== Arabidopsis thaliana Ubiquitin-conjugating enzyme E2 variant 1C (UEV1C) ==

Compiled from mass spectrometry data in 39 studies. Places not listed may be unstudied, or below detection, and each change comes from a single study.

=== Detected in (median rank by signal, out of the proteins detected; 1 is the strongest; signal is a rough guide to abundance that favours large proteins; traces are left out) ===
• cultured cells	#580 of 4700 (2 studies, 570 to 590)
• cell suspension culture	#810 of 4800 (1 study)
• seed	#1400 of 7800 (1 study)
• root	#1300 of 4700 (4 studies, 380 to 2400)
• whole plant	#1300 of 4600 (5 studies, 930 to 2300)
• seedling	#1700 of 4300 (15 studies, middle half 1500 to 2100)
• dry seed	#1400 of 2800 (1 study)
• rosette	#1800 of 3800 (3 studies, 1400 to 2000)
• shoot	#1800 of 3700 (1 study)
• leaf	#1800 of 3200 (5 studies, 1400 to 2000)

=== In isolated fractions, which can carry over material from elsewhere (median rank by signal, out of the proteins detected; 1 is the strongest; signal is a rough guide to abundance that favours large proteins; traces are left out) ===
• cell suspension culture, soluble fraction	#460 of 6000 (1 study)
• seed, polysomes	#1400 of 5300 (1 study)
• seed, monosomes	#1700 of 6300 (1 study)

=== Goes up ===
• seeds of Arabidopsis thaliana accession Cvi-0; imbibed (48 h) vs after-ripened seeds, monosomal fraction: 2.3× (n=3)

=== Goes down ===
• seeds of Arabidopsis thaliana accession Col-0; imbibed (48 h) vs freshly harvested seeds, polysomal fraction: 4.7× (n=3)
• whole seedlings of Arabidopsis thaliana Col-0 grown 3 days in the dark; 72 h white light vs 0 h (etiolated): 1.8× (n=3)
• whole seedlings of Arabidopsis thaliana Col-0 grown 3 days in the dark; 96 h white light vs 0 h (etiolated): 1.9× (n=3)